## PC 16:0_22:0

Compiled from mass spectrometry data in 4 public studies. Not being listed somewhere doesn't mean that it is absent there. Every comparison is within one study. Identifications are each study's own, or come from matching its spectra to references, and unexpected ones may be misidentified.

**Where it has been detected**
- basal ganglia (Mus musculus) — 2 studies
- cerebellum (Mus musculus) — 2 studies
- hippocampus (Mus musculus) — 2 studies
- hypothalamus (Mus musculus) — 2 studies
- medulla (Mus musculus) — 2 studies
- midbrain (Mus musculus) — 2 studies
- pons (Mus musculus) — 2 studies
- thalamus (Mus musculus) — 2 studies
- skeletal muscle (Danio rerio) — 1 study
- MIA PaCa-2 cells (Homo sapiens) — 1 study
- cerebral cortex (Mus musculus) — 1 study
- olfactory bulb (Mus musculus) — 1 study

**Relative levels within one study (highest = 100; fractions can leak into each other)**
- Mus musculus: medulla 100, pons 90, thalamus 51, cerebellum 40, down to hippocampus 7

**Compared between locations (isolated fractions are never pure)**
- cerebellum vs cerebral cortex, in brain regions of 92-week-old wild-type C57BL/6N mice: 2.9× higher (n=16)
- olfactory bulb vs cerebral cortex, in brain regions of 92-week-old wild-type C57BL/6N mice: 2.1× higher (n=15)